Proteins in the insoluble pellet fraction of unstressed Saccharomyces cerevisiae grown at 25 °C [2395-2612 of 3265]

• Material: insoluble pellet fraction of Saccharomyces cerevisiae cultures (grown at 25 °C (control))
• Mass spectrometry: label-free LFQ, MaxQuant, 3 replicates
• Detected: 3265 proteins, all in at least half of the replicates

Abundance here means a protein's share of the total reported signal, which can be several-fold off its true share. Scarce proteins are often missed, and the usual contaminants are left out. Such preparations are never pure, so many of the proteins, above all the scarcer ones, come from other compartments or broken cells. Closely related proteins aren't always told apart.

gene	abundance (ppm)	detected in	annotated in
YMR31	11	3/3	mitochondrion
UME6	11	3/3	nucleus
ECM3	11	3/3	endoplasmic reticulum
DBR1	11	2/3	nucleus and cytoplasm
ERV1	11	3/3	mitochondrion
FAP7	11	3/3	cytoplasm and nucleus
AIR1	11	3/3	cytoplasm and nucleus
ARF2	11	3/3	Golgi
MSP1	11	3/3	mitochondrion and peroxisome
FDC1	11	3/3	cytoplasm
COQ3	10	3/3	mitochondrion
BUL2	10	3/3	cytoplasm
NNT1	10	3/3	cytoplasm
MFT1	10	3/3	nucleus
LAM6	10	3/3	endoplasmic reticulum
SHQ1	10	3/3	nucleus
HSP150	10	3/3	secreted and cell wall
CTF18	10	3/3	nucleus
BDF1	10	3/3	nucleus
REE1	10	3/3	cytoplasm
HTZ1	10	3/3	nucleus and chromosome
IMP2'	10	3/3	
ECM30	10	3/3	cytoplasm
MMT2	10	3/3	mitochondrion
MCP2	10	3/3	mitochondrion
MDE1	10	3/3	cytoplasm
UBP7	10	3/3	cytoplasm
PHO2	10	3/3	nucleus
SLK19	10	3/3	chromosome and centromere
ERP6	10	3/3	endoplasmic reticulum
SYN8	10	3/3	endosome membrane
SRO7	10	3/3	cytoplasm and cell membrane
UBX5	10	3/3	nucleus and cytoplasm
PDE2	10	3/3	
VPS64	10	3/3	endoplasmic reticulum
SPC110	10	3/3	nucleus and cytoplasm
LSM2	10	3/3	nucleus and nucleolus
DEG1	10	3/3	nucleus
YPS7	10	3/3	cytoplasm and endoplasmic reticulum
YBR238C	10	3/3	mitochondrion
VPS16	10	3/3	cytoplasm and vacuole
GTR2	10	3/3	vacuole
DCD1	10	3/3	
RKM4	10	3/3	nucleus
RPN14	10	3/3	cytoplasm and nucleus
YMR124W	10	3/3	
UBP13	10	3/3	
JJJ1	10	3/3	nucleus
RBA50	9.9	3/3	cytoplasm
HPC2	9.9	3/3	nucleus and chromosome
WHI2	9.9	3/3	
DRN1	9.8	3/3	nucleus and cytoplasm
LSM1	9.8	3/3	nucleus and cytoplasm
AIM25	9.7	3/3	mitochondrion
GAB1	9.7	3/3	endoplasmic reticulum
POA1	9.7	2/3	
MOB1	9.7	3/3	cytoplasm and nucleus
PTC7	9.7	3/3	mitochondrion
ADD37	9.7	3/3	cytoplasm
BUR2	9.7	3/3	nucleus
YNL320W	9.7	3/3	mitochondrion
CDC34	9.7	3/3	cytoplasm and nucleus
PGD1	9.7	3/3	nucleus
PDR17	9.7	3/3	cytoplasm and microsome
CDC7	9.7	3/3	
APS2	9.6	3/3	cell membrane and membrane
TPK2	9.6	3/3	
LRG1	9.6	3/3	cytoplasm and bud
CEM1	9.6	3/3	mitochondrion
RPS29A	9.6	3/3	cytoplasm
PEX5	9.6	3/3	cytoplasm and cytosol
STB3	9.6	3/3	cytoplasm
RCR1	9.6	3/3	endoplasmic reticulum
SSL1	9.6	3/3	nucleus
TKL2	9.5	3/3	
SWC4	9.5	3/3	nucleus
URE2	9.5	3/3	cytoplasm
YOL107W	9.5	3/3	Golgi
YMR253C	9.5	3/3	membrane
CMR1	9.5	3/3	cytoplasm and nucleus
FRQ1	9.5	3/3	bud membrane
REH1	9.5	3/3	cytoplasm
HIR1	9.5	3/3	nucleus and chromosome
NRK1	9.5	3/3	
RSC30	9.5	3/3	nucleus
MIC27	9.5	3/3	mitochondrion
MAG2	9.4	3/3	cytoplasm
PCM1	9.4	3/3	cytoplasm and nucleus
IST1	9.4	3/3	cytoplasm and endosome
FMP30	9.4	3/3	mitochondrion
PKH1	9.4	3/3	
PSK2	9.4	3/3	cytoplasm
MDH2	9.4	3/3	cytoplasm
YFH7	9.3	2/3	
STE11	9.3	3/3	
FOB1	9.3	3/3	nucleus and nucleolus
BSC6	9.3	3/3	Golgi
RCR2	9.3	3/3	membrane
RPC17	9.2	3/3	nucleus
NDC80	9.2	3/3	nucleus and chromosome
GRX5	9.2	3/3	mitochondrion
YEH2	9.2	3/3	cell membrane
APM4	9.2	3/3	membrane and clathrin-coated pit
ACS1	9.2	3/3	microsome and cytoplasm
ARO7	9.1	3/3	cytoplasm
GYL1	9.1	3/3	cytoplasm and bud
RAD51	9.1	3/3	nucleus and chromosome
LSB5	9.1	3/3	cytoplasm and cell cortex
ATG7	9.1	3/3	cytoplasm and preautophagosomal structure
NAM9	9.1	3/3	mitochondrion
STE18	9.1	3/3	membrane
COX11	9.1	3/3	mitochondrion
HRD3	9	3/3	endoplasmic reticulum
SMY1	9	3/3	cytoplasm and cytoskeleton
NUD1	9	3/3	cytoplasm and cytoskeleton
SET1	9	3/3	nucleus and chromosome
RML2	9	3/3	mitochondrion
MIT1	9	2/3	cytoplasm and nucleus
LSB1	9	3/3	cytoplasm and nucleus
YCL012C	9	3/3	
MMP1	9	3/3	membrane and endoplasmic reticulum
SGN1	9	3/3	cytoplasm
ADA2	8.9	3/3	nucleus
BEM4	8.9	3/3	nucleus and cytoplasm
RPP1	8.9	3/3	nucleus
RRP45	8.9	3/3	cytoplasm and nucleus
YJL193W	8.9	3/3	membrane
EFM2	8.9	3/3	cytoplasm
MED1	8.8	3/3	nucleus
ZDS2	8.8	3/3	
NPR1	8.8	3/3	cytoplasm
ARG7	8.8	3/3	mitochondrion
EAF7	8.8	3/3	nucleus
GPI10	8.8	3/3	endoplasmic reticulum
JEM1	8.8	3/3	endoplasmic reticulum and nucleus
MET1	8.8	3/3	
MRPL15	8.8	3/3	mitochondrion
RRM3	8.7	3/3	nucleus and chromosome
MRPL8	8.7	2/3	mitochondrion
CAB5	8.7	3/3	endoplasmic reticulum and mitochondrion
OTU2	8.7	3/3	
PRM5	8.7	3/3	membrane
SLF1	8.7	3/3	
CST6	8.7	2/3	nucleus
MNL2	8.7	3/3	endoplasmic reticulum
PUS4	8.7	3/3	nucleus and mitochondrion
MNR2	8.7	3/3	membrane
RQT4	8.6	3/3	cytoplasm and cytosol
VPS52	8.6	3/3	Golgi and endosome membrane
CPR2	8.6	2/3	secreted
RMD1	8.6	3/3	cytoplasm
PIB2	8.6	3/3	vacuole
VHS1	8.6	3/3	cytoplasm
PGA1	8.6	3/3	endoplasmic reticulum
MGR2	8.6	3/3	membrane
RTC5	8.5	3/3	cytoplasm
UBC9	8.5	3/3	nucleus
PEX29	8.5	3/3	peroxisome
VPS41	8.5	3/3	vacuole
BNA1	8.5	2/3	cytoplasm and nucleus
TDA3	8.5	3/3	cytoplasm and late endosome
TRM11	8.5	2/3	cytoplasm
NMA2	8.5	3/3	nucleus
RSM10	8.5	3/3	mitochondrion
YBR242W	8.5	3/3	
SWI1	8.5	3/3	nucleus
MRPL3	8.4	3/3	mitochondrion
MDS3	8.4	3/3	cytoplasm
FKH2	8.4	3/3	nucleus and cytoplasm
SCS3	8.4	3/3	endoplasmic reticulum
CIT2	8.4	2/3	cytoplasm and peroxisome
SCO1	8.4	3/3	mitochondrion
POL31	8.4	3/3	nucleus
FES1	8.4	3/3	cytoplasm
PSY2	8.4	3/3	nucleus
VHS2	8.4	3/3	cytoplasm
YKL069W	8.4	2/3	cytoplasm and nucleus
MEU1	8.3	2/3	cytoplasm and nucleus
MRPL38	8.3	3/3	mitochondrion
MRPS18	8.3	3/3	mitochondrion
RTK1	8.3	3/3	
PDR15	8.3	3/3	membrane
YGR250C	8.3	3/3	
ICP55	8.3	3/3	nucleus and mitochondrion
TMA23	8.2	3/3	nucleus and nucleolus
HNM1	8.2	3/3	membrane
MED8	8.2	3/3	nucleus
TSC3	8.2	3/3	endoplasmic reticulum
ENB1	8.2	3/3	endosome membrane
MSD1	8.2	2/3	mitochondrion
BUD2	8.2	3/3	
DSN1	8.2	2/3	nucleus and chromosome
STE5	8.1	3/3	cytoplasm
BIO2	8.1	3/3	mitochondrion
MOB2	8.1	3/3	nucleus and cytoplasm
TAF10	8.1	3/3	nucleus
MRL1	8.1	3/3	Golgi and endosome membrane
MRS4	8.1	3/3	mitochondrion
ARC19	8.1	3/3	cytoplasm and cytoskeleton
RSM7	8.1	3/3	mitochondrion
MRPS5	8.1	3/3	mitochondrion
ALG7	8.1	3/3	endoplasmic reticulum
SGF29	8.1	3/3	nucleus
PSY4	8.1	3/3	nucleus
LDO16	8	3/3	endoplasmic reticulum and lipid droplet
STU1	8	3/3	nucleus and cytoplasm
SAK1	8	3/3	cytoplasm
TDA1	8	3/3	cytoplasm and nucleus
DPH6	8	3/3	cytoplasm
TAZ1	8	3/3	mitochondrion
TRS33	8	3/3	Golgi and endoplasmic reticulum
RPB11	8	3/3	nucleus
FMP10	8	3/3	mitochondrion
TIF11	8	3/3	
RGA2	8	3/3	
DSC2	8	2/3	membrane
YML082W	8	3/3	
NPR2	7.9	3/3	vacuole